== Putative conserved protein (LPU83_3959) in Rhizobium favelukesii [W6RGV8] ==

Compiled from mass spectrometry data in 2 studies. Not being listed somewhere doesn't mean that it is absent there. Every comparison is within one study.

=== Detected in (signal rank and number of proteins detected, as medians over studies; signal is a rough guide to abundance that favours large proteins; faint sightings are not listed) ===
- cultured cells | no. 130 of 3300 (1 study)

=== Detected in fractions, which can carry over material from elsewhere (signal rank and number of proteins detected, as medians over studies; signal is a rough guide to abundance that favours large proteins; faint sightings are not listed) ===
- cultured cells, culture medium | no. 6 of 1000 (1 study)
- cultured cells, cytosol | no. 190 of 1800 (1 study)